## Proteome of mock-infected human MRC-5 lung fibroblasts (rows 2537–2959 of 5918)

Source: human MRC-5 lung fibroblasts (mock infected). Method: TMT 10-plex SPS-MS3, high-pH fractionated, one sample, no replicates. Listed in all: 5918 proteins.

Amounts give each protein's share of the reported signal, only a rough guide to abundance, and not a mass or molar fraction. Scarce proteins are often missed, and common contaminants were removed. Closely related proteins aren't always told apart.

EIF2B2: 88 ppm; SCAF11: 88 ppm; IFIT5: 88 ppm; BCAS3: 88 ppm; HOMER3: 88 ppm; APIP: 88 ppm; NECTIN3: 88 ppm; HDGFL3: 88 ppm; GMDS: 88 ppm; METTL13: 88 ppm.
DERA: 88 ppm; TCEAL3: 88 ppm; SLC38A2: 88 ppm; ETFA: 88 ppm; TMED5: 88 ppm; NDUFAF7: 88 ppm; GOLGA1: 88 ppm; EHD3: 88 ppm; MICALL2: 87 ppm; IFT27: 87 ppm.
ELP2: 87 ppm; DIP2B: 87 ppm; DIDO1: 87 ppm; NFXL1: 87 ppm; EDEM3: 87 ppm; BTAF1: 87 ppm; THUMPD1: 87 ppm; H1-2: 87 ppm; PTP4A2: 87 ppm; VPS37A: 87 ppm.
PPP6C: 87 ppm; COMMD4: 87 ppm; NAV3: 87 ppm; RPRD2: 87 ppm; SYVN1: 87 ppm; EXOSC7: 87 ppm; RABL3: 87 ppm; F2R: 87 ppm; TRMT1L: 87 ppm; GLMN: 87 ppm.
COPS8: 87 ppm; TOR1A: 87 ppm; NPR2: 86 ppm; MRTO4: 86 ppm; SDAD1: 86 ppm; POTEI: 86 ppm; MTSS2: 86 ppm; POGLUT1: 86 ppm; TRAPPC13: 86 ppm; L3HYPDH: 86 ppm.
RIPK2: 86 ppm; GATD1: 86 ppm; CHPF2: 86 ppm; MEMO1: 86 ppm; ARAF: 86 ppm; BCAT2: 86 ppm; WNT5B: 86 ppm; PSMB6: 86 ppm; SF3A2: 85 ppm; TNS2: 85 ppm.
CHUK: 85 ppm; TRAM1: 85 ppm; CHRM2: 85 ppm; PBDC1: 85 ppm; GPX1: 85 ppm; IRAK4: 85 ppm; ATRN: 85 ppm; SETD7: 85 ppm; OGT: 85 ppm; IVD: 85 ppm.
TBRG4: 85 ppm; HTATSF1: 85 ppm; SNX8: 84 ppm; LAS1L: 84 ppm; SERPINB2: 84 ppm; STEAP3: 84 ppm; HSPA12A: 84 ppm; ACAT2: 84 ppm; KPNA3: 84 ppm; UEVLD: 84 ppm.
SRP19: 84 ppm; PPIL1: 84 ppm; GNPDA2: 84 ppm; LRRFIP2: 84 ppm; SYPL1: 84 ppm; GLIPR2: 84 ppm; MTX1: 84 ppm; ASAP2: 84 ppm; RRP9: 84 ppm; STT3B: 84 ppm.
ARHGAP5: 84 ppm; PKN1: 84 ppm; BYSL: 84 ppm; PARD3: 84 ppm; RHOBTB3: 84 ppm; NDUFC2: 84 ppm; ACY1: 84 ppm; SRPK2: 83 ppm; BORCS5: 83 ppm; GPKOW: 83 ppm.
UBQLN2: 83 ppm; PRPS2: 83 ppm; TANK: 83 ppm; PWP1: 83 ppm; SGTB: 83 ppm; DVL2: 83 ppm; OTULIN: 83 ppm; SAMD9L: 83 ppm; EOGT: 83 ppm; SLC27A4: 83 ppm.
CCDC25: 83 ppm; GALNS: 83 ppm; UPF3B: 83 ppm; MRPL19: 83 ppm; CLPP: 83 ppm; YY1: 83 ppm; GPALPP1: 83 ppm; NUP54: 82 ppm; NMT2: 82 ppm; ARMH3: 82 ppm.
COL4A1: 82 ppm; VPS36: 82 ppm; RDH14: 82 ppm; TPBG: 82 ppm; DDX50: 82 ppm; RAB35: 82 ppm; C2CD5: 82 ppm; EIF4E2: 82 ppm; SLC25A13: 82 ppm; RAB5B: 82 ppm.
UBL4A: 82 ppm; BDH2: 82 ppm; ITFG1: 82 ppm; SDC2: 82 ppm; PPP2R5B: 81 ppm; TOP2A: 81 ppm; VCAN: 81 ppm; IVNS1ABP: 81 ppm; PPM1B: 81 ppm; STK3: 81 ppm.
GOLPH3L: 81 ppm; MCM3: 81 ppm; NAALADL2: 81 ppm; TBC1D10A: 81 ppm; MKI67: 81 ppm; LARS2: 81 ppm; SLC27A1: 81 ppm; NMRAL1: 81 ppm; CEP170B: 81 ppm; TCP11L1: 81 ppm.
BNIP1: 80 ppm; U2AF1: 80 ppm; SSH1: 80 ppm; EMC7: 80 ppm; MFSD10: 80 ppm; CSTF2: 80 ppm; CLMP: 80 ppm; PLXNB1: 80 ppm; KRR1: 80 ppm; KDM3B: 80 ppm.
CPSF2: 80 ppm; NQO2: 80 ppm; XPO4: 80 ppm; CMTR1: 80 ppm; ANKMY2: 80 ppm; DYNLL2: 80 ppm; ANKRD28: 80 ppm; TRIM4: 80 ppm; IFI35: 80 ppm; DFFA: 80 ppm.
WDR82: 80 ppm; TRIM56: 80 ppm; GMPPB: 80 ppm; NEU1: 80 ppm; HNRNPA0: 79 ppm; CLU: 79 ppm; PLEKHM2: 79 ppm; HTRA1: 79 ppm; SRSF3: 79 ppm; FCGRT: 79 ppm.
SNRPE: 79 ppm; PRKACB: 79 ppm; TNRC6B: 79 ppm; UBE2H: 79 ppm; MRI1: 79 ppm; CRELD1: 79 ppm; VPS26C: 79 ppm; GNAQ: 79 ppm; DNAJC1: 79 ppm; WTAP: 79 ppm.
MTRR: 79 ppm; AXL: 79 ppm; GLRX5: 79 ppm; EMC4: 79 ppm; CD276: 79 ppm; PDCD5: 79 ppm; GATAD2B: 79 ppm; FAHD1: 79 ppm; PRKCD: 79 ppm; TSPAN6: 79 ppm.
DUSP3: 79 ppm; HSPBP1: 79 ppm; DUT: 79 ppm; EVI5: 79 ppm; PDE1C: 79 ppm; USP32: 79 ppm; ATP6AP1: 79 ppm; CHMP1B: 78 ppm; ZFYVE16: 78 ppm; ANLN: 78 ppm.
ACTL6A: 78 ppm; SAP18: 78 ppm; HEG1: 78 ppm; LYPLA1: 78 ppm; GPR107: 78 ppm; FABP4: 78 ppm; VPS52: 78 ppm; TOR4A: 78 ppm; TRAPPC12: 78 ppm; CALCOCO2: 78 ppm.
WIPI2: 78 ppm; MIPEP: 77 ppm; DOK1: 77 ppm; SLC33A1: 77 ppm; RABGGTB: 77 ppm; HSF1: 77 ppm; USP39: 77 ppm; ILKAP: 77 ppm; ANGPTL2: 77 ppm; COL18A1: 77 ppm.
GLT8D1: 77 ppm; DLG5: 77 ppm; CTSL: 77 ppm; ANTXR2: 77 ppm; PPIC: 77 ppm; PPP2R3A: 77 ppm; GALE: 77 ppm; CCDC92: 77 ppm; EEFSEC: 77 ppm; RNF25: 77 ppm.
RBCK1: 77 ppm; PALS1: 77 ppm; AVEN: 76 ppm; SMG6: 76 ppm; TXNDC12: 76 ppm; CWC15: 76 ppm; TMEM205: 76 ppm; H1-3: 76 ppm; PIN4: 76 ppm; LPCAT1: 76 ppm.
GNB2: 76 ppm; DOCK4: 76 ppm; PPP4C: 76 ppm; RARS2: 76 ppm; CYC1: 76 ppm; JPT1: 76 ppm; ZNF346: 76 ppm; CNOT10: 76 ppm; UBQLN4: 76 ppm; DICER1: 76 ppm.
CCDC86: 75 ppm; AMPH: 75 ppm; SMPD1: 75 ppm; SPAG7: 75 ppm; PPAT: 75 ppm; AAMDC: 75 ppm; RASSF2: 75 ppm; ALG1: 75 ppm; SGCD: 75 ppm; NOL6: 75 ppm.
SQLE: 75 ppm; RAP2B: 75 ppm; HPF1: 75 ppm; BRK1: 75 ppm; CHD1L: 75 ppm; MRPL13: 75 ppm; PFDN1: 75 ppm; APOBEC3C: 75 ppm; NUP35: 75 ppm; AFDN: 75 ppm.
FCHSD1: 75 ppm; EPS8L2: 74 ppm; QKI: 74 ppm; LARP7: 74 ppm; RHBDF1: 74 ppm; RRS1: 74 ppm; PPIE: 74 ppm; NDUFAF2: 74 ppm; FZD7: 74 ppm; PTAR1: 74 ppm.
KDM1A: 74 ppm; USP13: 74 ppm; PALS2: 74 ppm; FGGY: 74 ppm; APP: 74 ppm; LPCAT3: 74 ppm; STX7: 74 ppm; POLR2E: 74 ppm; OSMR: 74 ppm; HLA-C: 74 ppm.
SDC3: 73 ppm; TSC22D1: 73 ppm; ARRB1: 73 ppm; CNBP: 73 ppm; CRYL1: 73 ppm; QRICH1: 73 ppm; WDR77: 73 ppm; TBCC: 73 ppm; HLTF: 73 ppm; GET4: 73 ppm.
LXN: 73 ppm; GPCPD1: 73 ppm; SH3PXD2A: 73 ppm; FAU: 73 ppm; PPP6R1: 73 ppm; COPS7A: 73 ppm; ATP6V0A2: 73 ppm; NAA16: 73 ppm; CAMK1D: 73 ppm; NCKIPSD: 73 ppm.
SLC17A5: 73 ppm; RPF2: 73 ppm; DHCR7: 73 ppm; GSK3A: 73 ppm; DPYSL4: 73 ppm; MAP2K4: 72 ppm; PLIN2: 72 ppm; DNAAF5: 72 ppm; TTC13: 72 ppm; CHTOP: 72 ppm.
ENDOD1: 72 ppm; ARMC6: 72 ppm; NEDD1: 72 ppm; RBM8A: 72 ppm; GPT2: 72 ppm; MRPL17: 72 ppm; ARID1A: 72 ppm; LAMA5: 72 ppm; DTD1: 72 ppm; TAB1: 72 ppm.
TBC1D17: 72 ppm; METAP1: 72 ppm; SP100: 72 ppm; UBE4A: 72 ppm; BAIAP2L1: 72 ppm; SUPV3L1: 72 ppm; ERCC2: 71 ppm; SYNRG: 71 ppm; TFPI: 71 ppm; SLC9A1: 71 ppm.
GNA12: 71 ppm; HS1BP3: 71 ppm; IRF3: 71 ppm; TAPBP: 71 ppm; CAV2: 71 ppm; IGFBP4: 71 ppm; LIPA: 71 ppm; GPAA1: 71 ppm; SLC30A7: 71 ppm; CDC34: 71 ppm.
PPIL4: 71 ppm; NDUFA12: 71 ppm; LZIC: 71 ppm; TIMM50: 71 ppm; NHERF1: 71 ppm; WDR47: 70 ppm; TRUB1: 70 ppm; TMA7: 70 ppm; DCAF7: 70 ppm; FST: 70 ppm.
HMGCS1: 70 ppm; CNOT2: 70 ppm; MOSPD2: 70 ppm; NSRP1: 70 ppm; JMJD6: 70 ppm; EIF4ENIF1: 70 ppm; QNG1: 70 ppm; MRPL37: 70 ppm; TPMT: 70 ppm; ACBD5: 70 ppm.
UBE2L6: 70 ppm; TXNDC9: 70 ppm; NIF3L1: 70 ppm; NUDT16: 70 ppm; PUS1: 70 ppm; WDR43: 70 ppm; SLIRP: 70 ppm; WWC2: 70 ppm; FKBP11: 70 ppm; AMPD3: 70 ppm.
DDHD2: 70 ppm; WDR3: 70 ppm; STRN: 70 ppm; ARHGEF18: 69 ppm; PAPOLA: 69 ppm; TRADD: 69 ppm; RNF123: 69 ppm; IRF9: 69 ppm; PIGK: 69 ppm; VKORC1: 69 ppm.
TAX1BP3: 69 ppm; RABEPK: 69 ppm; IRS1: 69 ppm; KIF7: 69 ppm; YTHDC2: 69 ppm; BUD31: 69 ppm; RB1: 69 ppm; OGFOD1: 69 ppm; TBCEL: 69 ppm; ICAM1: 69 ppm.
COASY: 69 ppm; XAB2: 69 ppm; FLAD1: 69 ppm; GPAT4: 69 ppm; BAIAP2: 69 ppm; SCRN3: 68 ppm; MAN1A2: 68 ppm; POLR1B: 68 ppm; CBFB: 68 ppm; SCAI: 68 ppm.
CAMLG: 68 ppm; RPL7L1: 68 ppm; RAPGEF1: 68 ppm.